## Threonine--tRNA ligase (thrS) in Francisella tularensis

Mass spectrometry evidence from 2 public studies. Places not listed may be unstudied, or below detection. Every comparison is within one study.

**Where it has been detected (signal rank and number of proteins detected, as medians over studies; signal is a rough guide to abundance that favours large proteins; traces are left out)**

• cultured cells — no. 180 of 1300 (1 study)

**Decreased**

• lpxD1 null mutant vs wild type, both at 18 °C — membrane-enriched fraction of Francisella tularensis subsp. novicida U112 cultures — 2.9x (n=3)
• lpxD1 null mutant vs wild type, both at 25 °C — membrane-enriched fraction of Francisella tularensis subsp. novicida U112 cultures — 2x (n=3)